Fcgr2b, Fc receptor, IgG, low affinity IIb in Mus musculus

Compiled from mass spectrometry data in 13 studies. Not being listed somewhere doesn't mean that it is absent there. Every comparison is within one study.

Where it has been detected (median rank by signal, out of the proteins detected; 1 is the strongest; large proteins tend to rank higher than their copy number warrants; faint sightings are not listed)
liver sinusoidal endothelial cells: rank 400 of 6500 (1 study)
mast cells: rank 810 of 6600 (1 study)
blood basophils: rank 1400 of 3700 (1 study)
bone marrow-derived macrophages: rank 3300 of 6200 (2 studies, 3200 to 3300)
adipose tissue: rank 3500 of 6500 (1 study)
B cells: rank 4300 of 7500 (1 study)
lung: rank 5800 of 9700 (1 study)

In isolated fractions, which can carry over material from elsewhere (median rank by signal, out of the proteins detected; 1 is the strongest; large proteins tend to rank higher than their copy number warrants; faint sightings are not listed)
MH-S cells, extracellular vesicles: rank 880 of 4300 (1 study)
brain microvessels, microvascular fragments: rank 1600 of 9100 (1 study)

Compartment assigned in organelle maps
plasma membrane: liver

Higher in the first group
TLR9 ligand added vs none, in wild-type B cells stimulated with anti-IgM and anti-CD40 [splenic CD23+ B cells from mice, purified and stimulated in vitro]: 1.8-fold (n=4)
TLR9 ligand added vs none, in Rock1 knockout B cells stimulated with anti-IgM and anti-CD40 [splenic CD23+ B cells from mice, purified and stimulated in vitro]: 1.9-fold (n=4)
LPS (24 h) vs untreated, wild type [bone marrow-derived macrophages from mice]: 3.7-fold (n=3)
LPS (48 h) vs untreated, wild type [bone marrow-derived macrophages from mice]: 3.8-fold (n=3)
LPS (10 ng/ml, 24 h) vs untreated [bone marrow-derived macrophages differentiated in vitro with M-CSF from C57BL/6J mice]: 8-fold (n=4)
bleomycin-induced fibrosis at day 28 vs healthy day 0 [lung tissue of mice]: 3-fold (n=4)
IL-4 vs untreated [cultured primary mouse mast cells]: 1.9-fold (n=4)
IgE and IL-4 vs untreated [cultured primary mouse mast cells]: 2-fold (n=4)
IL-4 and IL-33 vs untreated [cultured primary mouse mast cells]: 1.9-fold (n=4)

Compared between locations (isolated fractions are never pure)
liver vs brain [Mus musculus]: 7.1-fold higher (n=2)